Azotobacter vinelandii DNA-directed RNA polymerase, alpha subunit (rpoA)

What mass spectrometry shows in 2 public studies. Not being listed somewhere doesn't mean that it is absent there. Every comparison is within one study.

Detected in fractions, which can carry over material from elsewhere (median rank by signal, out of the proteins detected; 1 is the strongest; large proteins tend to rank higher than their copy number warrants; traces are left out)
* cultured cells, cytoplasm | #100 of 750 (1 study)
* cultured cells, outer membrane | #92 of 430 (1 study)
* cultured cells, partially purified extract | #200 of 1300 (1 study)